CNTNAP1 Contactin-associated protein 1 in Homo sapiens (entries 1 to 226 of 453)

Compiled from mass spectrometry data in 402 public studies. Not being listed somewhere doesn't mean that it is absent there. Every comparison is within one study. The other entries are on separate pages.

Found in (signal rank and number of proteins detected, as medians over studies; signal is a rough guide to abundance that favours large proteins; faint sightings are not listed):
entorhinal cortex	rank 110 of 4800 (1 study)
CA1 region of hippocampus	rank 120 of 5300 (1 study)
perirhinal cortex	rank 130 of 4900 (1 study)
premotor cortex	rank 120 of 3700 (1 study)
cerebral cortex	rank 300 of 5500 (5 studies, 280 to 600)
temporal cortex	rank 280 of 4800 (2 studies, 210 to 340)
substantia nigra	rank 230 of 3200 (4 studies, 150 to 430)
motor cortex	rank 250 of 3000 (1 study)
lens capsule	rank 120 of 680 (2 studies, 85 to 160)
kidney endothelial cells	rank 470 of 8500 (1 study)
brain	rank 360 of 4700 (5 studies, 240 to 1300)
liver endothelial cells	rank 490 of 8400 (1 study)
prefrontal cortex	rank 390 of 5000 (2 studies, 330 to 460)
parietal cortex	rank 350 of 3700 (1 study)
meninges	rank 280 of 2400 (1 study)
occipital cortex	rank 370 of 3800 (1 study)
white matter	rank 270 of 2000 (6 studies, 140 to 450)
aortic endothelial cells	rank 570 of 8600 (1 study)
lung endothelial cells	rank 590 of 8500 (1 study)
cardiac endothelial cells	rank 610 of 8400 (1 study)
hippocampal graft (Homo sapiens with Mus musculus)	rank 590 of 7600 (1 study)
hippocampus	rank 450 of 4100 (4 studies, 150 to 870)
sensorimotor cortex	rank 420 of 3200 (1 study)
brainstem	rank 470 of 4000 (1 study)
brain endothelial cells	rank 720 of 8500 (1 study)
brain parenchyma	rank 190 of 570 (1 study)
blood outgrowth endothelial cells	rank 730 of 8300 (1 study)
frontal cortex	rank 490 of 3500 (6 studies, 160 to 780)
middle temporal gyrus	rank 470 of 3200 (1 study)
temporal lobe	rank 560 of 3800 (1 study)
skull	rank 660 of 5100 (1 study)
MRC-5 cells	rank 720 of 5900 (1 study)
endothelial cells	rank 620 of 4300 (1 study)
JJN-3 cells	rank 890 of 8400 (1 study)
hepatic stellate cells	rank 800 of 6400 (1 study)
HFFF2 cells	rank 930 of 6700 (1 study)
dental pulp stem cells	rank 750 of 4400 (1 study)
cerebellum	rank 700 of 3700 (5 studies, 240 to 930)
iPSC-derived midbrain progenitor cells	rank 950 of 6700 (1 study)
midbrain organoids	rank 920 of 6300 (1 study)
olfactory bulb	rank 660 of 3000 (2 studies, 650 to 660)
GSC456 glioblastoma stem cells	rank 1000 of 7000 (1 study)
Purkinje cells	rank 720 of 3400 (1 study)
MRC-5 cells (Homo sapiens with Simian adenovirus Y25 with Severe acute respiratory syndrome coronavirus 2)	rank 970 of 5900 (1 study)
spinal cord	rank 380 of 820 (1 study)
bone marrow stromal stem cells	rank 810 of 3700 (1 study)
dentate gyrus	rank 930 of 4900 (1 study)
glioblastoma tumor	rank 760 of 3100 (1 study)
dermal lymphatic endothelial cells	rank 920 of 4600 (1 study)
HFF cells infected with parasites (Toxoplasma gondii with Homo sapiens)	rank 870 of 4000 (1 study)
amygdala	rank 610 of 1700 (1 study)
mesangial cells	rank 1300 of 6800 (1 study)
medulla oblongata	rank 880 of 2900 (1 study)
iPSC-derived astrocytes	rank 1400 of 6800 (4 studies, 1200 to 2200)
brain microvascular endothelial cells	rank 1200 of 5100 (4 studies, 630 to 1600)
olfactory neuroepithelial cells	rank 940 of 2900 (1 study)
liver sinusoidal endothelial cells	rank 1500 of 6800 (1 study)
placenta barrier model	rank 1500 of 7000 (1 study)
glioblastoma cells	rank 1500 of 6400 (5 studies, 360 to 4300)
Tig120 fibroblasts	rank 1100 of 3500 (1 study)
RH36 cells	rank 1300 of 4300 (1 study)
LX-2 cells	rank 1700 of 7300 (2 studies, 1500 to 1900)
fibroblasts (Homo sapiens with Murine respirovirus)	rank 1700 of 7300 (1 study)
proximal tubular epithelial cells	rank 1600 of 6400 (1 study)
CHP-212 cells	rank 880 of 1900 (1 study)
foreskin fibroblasts	rank 1500 of 5100 (2 studies, 1300 to 1700)
1BR3-hTERT cells	rank 1800 of 7400 (1 study)
HSMM-C3 cells	rank 1400 of 4100 (1 study)
HUVEC	rank 1700 of 6300 (6 studies, 990 to 4200)
DKFZ-BT40 cells	rank 1700 of 5600 (1 study)
H4 cells	rank 1600 of 5100 (1 study)
iPSC-derived cardioids	rank 1500 of 4600 (1 study)
HBLAK cells	rank 1100 of 2400 (1 study)
skeletal muscle myotubes	rank 1300 of 3300 (1 study)
UPMM2 cells	rank 1200 of 3000 (1 study)
bladder cancer cell lines	rank 1600 of 4900 (1 study)
D283 Med cells	rank 2200 of 9600 (1 study)
HFE145 cells	rank 1100 of 2400 (1 study)
high-grade glioma	rank 1400 of 3500 (2 studies, 1200 to 1600)
UM-UC-3 cells	rank 1300 of 3100 (1 study)
DKFZ-BT66 cells	rank 1800 of 5700 (1 study)
skin fibroblasts	rank 1600 of 4400 (7 studies, 570 to 3000)
dermal fibroblasts	rank 1800 of 5800 (7 studies, 430 to 3100)
IMR-90 cells	rank 2100 of 7500 (1 study)
fibroblasts	rank 2000 of 6800 (5 studies, 1200 to 2400)
vertebra	rank 1900 of 5700 (1 study)
Hs 578T cells	rank 1900 of 5800 (1 study)
cultured adipocytes	rank 1900 of 6000 (1 study)
anterior lens capsule	rank 1900 of 5500 (1 study)
osteoblasts	rank 2100 of 7100 (1 study)
pancreatic cancer cells	rank 2000 of 5900 (2 studies, 710 to 3200)
HFF-1 cells (Homo sapiens with Human betaherpesvirus 5)	rank 1800 of 5100 (1 study)
trigeminal ganglion	rank 1200 of 2300 (1 study)
SK-HEP-1 cells	rank 1500 of 3600 (1 study)
ReN-derived astrocytes	rank 1200 of 2300 (1 study)
RD cells	rank 2300 of 7700 (2 studies, 1000 to 3500)
pericytes (Homo sapiens with Human immunodeficiency virus 1 with Severe acute respiratory syndrome coronavirus 2)	rank 2100 of 6500 (1 study)
iPSC-derived cortical neurons	rank 1800 of 4600 (1 study)
pericytes (Homo sapiens with Severe acute respiratory syndrome coronavirus 2)	rank 2100 of 6500 (1 study)
esophagus	rank 1200 of 1900 (1 study)
iPSC-derived neurons	rank 2200 of 6900 (3 studies, 1400 to 2300)
OVCAR-8 cells	rank 2200 of 6300 (2 studies, 1300 to 3000)
pericytes	rank 2200 of 6500 (1 study)
valve interstitial cells	rank 2400 of 7600 (1 study)
RD cells (Homo sapiens with Enterovirus A71)	rank 1400 of 2600 (1 study)
2102Ep cells	rank 1500 of 3200 (1 study)
K029A cells	rank 2200 of 6300 (1 study)
cancer-associated fibroblasts	rank 2200 of 6700 (2 studies, 1400 to 3100)
1321N1 cells	rank 2900 of 11000 (1 study)
myospheres	rank 1400 of 2500 (1 study)
iPSC-derived astrocytes (Homo sapiens with JC polyomavirus)	rank 2400 of 7600 (1 study)
cardiac fibroblasts	rank 1600 of 3200 (2 studies, 1300 to 1800)
PNT1A cells	rank 2000 of 5300 (1 study)
skeletal muscle fibers	rank 1400 of 2400 (1 study)
HLE-B3 cells	rank 1900 of 4600 (1 study)
synovial fibroblasts	rank 2200 of 6000 (1 study)
astrocytes (Homo sapiens with Human immunodeficiency virus 1 with Severe acute respiratory syndrome coronavirus 2)	rank 2100 of 5600 (1 study)
bone marrow mesenchymal stem cells	rank 2100 of 5500 (2 studies, 1600 to 2700)
kidney tubular epithelial cells	rank 2800 of 9200 (1 study)
BE(2)-C cells	rank 2500 of 7400 (1 study)
BT40 cells	rank 2000 of 4600 (1 study)
DU145 cells	rank 2300 of 6200 (2 studies, 1600 to 3100)
NB1 cells	rank 2700 of 8300 (2 studies, 2000 to 3300)
iPSC-derived neural cells	rank 2700 of 8300 (1 study)
retinal pigment epithelium	rank 2500 of 7100 (1 study)
diffuse intrinsic pontine glioma cells	rank 1700 of 3300 (1 study)
SNU-423 cells	rank 2400 of 6600 (1 study)
HMC3 cells	rank 2700 of 8100 (2 studies, 1600 to 3800)
MEL202 R625G-DEG cells	rank 2600 of 7900 (1 study)
TIG-3 cells	rank 2400 of 6700 (1 study)
HT-1080 cells	rank 2700 of 8200 (3 studies, 2500 to 3200)
hTERT RPE-1 cells	rank 2600 of 7100 (3 studies, 1800 to 4400)
induced neurons	rank 2500 of 6800 (4 studies, 1700 to 4000)
GAMG cells	rank 2600 of 7000 (2 studies, 1800 to 3400)
pelvis	rank 2400 of 5400 (1 study)
pancreatic duct-like organoids	rank 2000 of 3900 (1 study)
astrocytes (Homo sapiens with Severe acute respiratory syndrome coronavirus 2)	rank 2400 of 5600 (1 study)
dorsolateral prefrontal cortex	rank 1700 of 2800 (1 study)
BJ-5ta cells	rank 2600 of 6400 (1 study)
BT12 cells	rank 1600 of 2400 (1 study)
articular chondrocytes	rank 2800 of 7200 (1 study)
CHLA-266 cells	rank 1800 of 2700 (1 study)
HepG2 cells	rank 3100 of 8200 (8 studies, middle half 2900 to 4000)
iPSC-derived myoblasts	rank 2600 of 5700 (1 study)
iPSC-derived dopaminergic neurons	rank 3200 of 8800 (1 study)
trophectoderm stem cells	rank 1900 of 3000 (1 study)
cardiac microtissues	rank 1800 of 2800 (1 study)
astrocytes	rank 2500 of 5600 (1 study)
coronary artery endothelial cells	rank 2100 of 3900 (2 studies, 2000 to 2200)
cholangiocytes	rank 3000 of 7500 (1 study)
NCI-H2030 cells	rank 2500 of 5000 (1 study)
BJ fibroblasts	rank 1700 of 2500 (1 study)
cytotrophoblast progenitor cells	rank 1900 of 2900 (1 study)
temporal artery	rank 2300 of 4200 (1 study)
BT-549 cells	rank 3000 of 7200 (2 studies, 1800 to 4200)
cortical organoids	rank 2500 of 4900 (3 studies, 1800 to 2500)
medulloblastoma tumor	rank 3200 of 8300 (1 study)
UPMM3 cells	rank 2100 of 3200 (1 study)
endothelial colony forming cells	rank 3300 of 8300 (1 study)
Hep3B2.1-7 cells	rank 3000 of 6600 (1 study)
dermal microvascular endothelial cells	rank 3000 of 6700 (2 studies, 2800 to 3300)
internal thoracic artery endothelial cells	rank 2100 of 3000 (1 study)
HFF-1 cells	rank 2800 of 5400 (3 studies, 1700 to 2900)
giant cell tumor of bone cells	rank 3200 of 7000 (1 study)
lung microvascular endothelial cells	rank 2600 of 4600 (1 study)
KURAMOCHI cells	rank 2800 of 5100 (1 study)
mesenchymal stem cells	rank 3300 of 7200 (2 studies, 3100 to 3500)
ARPE-19 cells	rank 3500 of 8300 (1 study)
cardiac organoids	rank 2800 of 5100 (2 studies, 1100 to 4500)
osteosarcoma cells	rank 3300 of 7100 (1 study)
U-87 MG cells	rank 3500 of 7900 (2 studies, 3200 to 3800)
2-cell embryo	rank 3100 of 6100 (1 study)
coronary artery smooth muscle cells	rank 2500 of 3800 (1 study)
U251 cells	rank 3300 of 6600 (2 studies, 3000 to 3500)
Ewing sarcoma cells	rank 3400 of 7300 (1 study)
U2OS cells	rank 3500 of 7400 (7 studies, 1800 to 5500)
stem cell-derived cardiomyocyte aggregates	rank 2600 of 4000 (1 study)
soleus muscle	rank 3100 of 5800 (1 study)
iPSC-derived midbrain dopaminergic neurons	rank 3400 of 6800 (2 studies, 2100 to 4800)
MDA-MB-231 cells	rank 3700 of 7900 (6 studies, 1500 to 6100)
medulloblastoma	rank 3700 of 7700 (2 studies, 3200 to 4100)
umbilical vein endothelial cells	rank 3200 of 5900 (2 studies, 3100 to 3300)
HFFF-TERT fibroblasts (Homo sapiens with Human betaherpesvirus 5)	rank 3300 of 6200 (1 study)
EA.hy926 cells	rank 3700 of 7900 (2 studies, 2700 to 4700)
LPS141 cells	rank 3400 of 6600 (1 study)
OV231 cells	rank 3600 of 7200 (1 study)
HPNE cells	rank 3000 of 4900 (1 study)
SCC13 cells	rank 2800 of 4400 (1 study)
fibroblasts (Homo sapiens with Human betaherpesvirus 5)	rank 3500 of 6900 (1 study)
LM2 cells	rank 3600 of 7400 (1 study)
SK-N-SH cells (Homo sapiens with Severe acute respiratory syndrome coronavirus 2)	rank 2900 of 4600 (1 study)
SK-N-BE(2) cells	rank 3500 of 6600 (2 studies, 2700 to 4200)
aortic smooth muscle cells	rank 3100 of 5300 (1 study)
HUVEC-CS cells	rank 3300 of 5900 (1 study)
A1847 cells	rank 2900 of 4400 (1 study)
MIA PaCa-2 cells	rank 3900 of 7800 (2 studies, 3700 to 4000)
KGN cells	rank 2800 of 4100 (1 study)
lung	rank 4100 of 8800 (1 study)
AMO-1 cells	rank 3200 of 5300 (1 study)
cancer cell lines	rank 3800 of 7300 (1 study)
HFFF-TERT fibroblasts (Homo sapiens with human cytomegalovirus)	rank 3400 of 5800 (1 study)
PC-3 cells	rank 3800 of 7200 (4 studies, 1900 to 4200)
iPSC-derived cardiomyocytes	rank 4100 of 8500 (2 studies, 3700 to 4500)
iPSC-derived endothelial cells	rank 3700 of 6700 (1 study)
A431 cells	rank 4100 of 7900 (1 study)
A549 cells (Homo sapiens with Influenza A virus)	rank 4200 of 8600 (1 study)
T24 cells	rank 4000 of 7700 (2 studies, 3500 to 4600)
SW1463 cells	rank 4300 of 8600 (1 study)
blastocyst	rank 3500 of 5800 (1 study)
RKO cells	rank 3700 of 6600 (4 studies, 3400 to 4300)
PANC-1 cells	rank 3900 of 7200 (2 studies, 3400 to 4500)
gingival fibroblasts (Homo sapiens with Human alphaherpesvirus 1)	rank 3300 of 5200 (1 study)
tumor pericytes	rank 3500 of 5600 (1 study)
SK-N-BE(2) cells (Homo sapiens with Human alphaherpesvirus 3)	rank 3500 of 5600 (1 study)
A375 cells	rank 3700 of 6100 (10 studies, middle half 3100 to 4000)
SH-SY5Y cells	rank 4500 of 8900 (6 studies, 2300 to 6500)
induced pluripotent stem cells	rank 4100 of 7300 (2 studies, 4100 to 4200)
SUM159PT cells	rank 3900 of 6400 (3 studies, 1500 to 4800)
DAOY cells	rank 4100 of 7000 (1 study)
NCI-H929 cells	rank 4500 of 8500 (1 study)
embryoid bodies	rank 4200 of 7200 (1 study)
bone marrow mesenchymal stromal cells	rank 3800 of 5800 (1 study)
induced hepatocytes	rank 3900 of 5900 (1 study)
cultured cancer cells	rank 4700 of 8300 (1 study)
neural stem cells	rank 4700 of 8400 (2 studies, 4200 to 5200)
A2780 cells	rank 4400 of 7300 (3 studies, 1500 to 5000)